# Psmd7 protein (Psmd7), Xenopus tropicalis

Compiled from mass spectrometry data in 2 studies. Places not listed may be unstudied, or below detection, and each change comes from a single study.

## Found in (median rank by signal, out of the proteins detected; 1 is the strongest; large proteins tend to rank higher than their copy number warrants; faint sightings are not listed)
embryo — no. 380 of 1900 (1 study)
toe tip — no. 1000 of 2300 (1 study)
toe tip with claw — no. 1100 of 2100 (1 study)
back skin — no. 1400 of 2100 (1 study)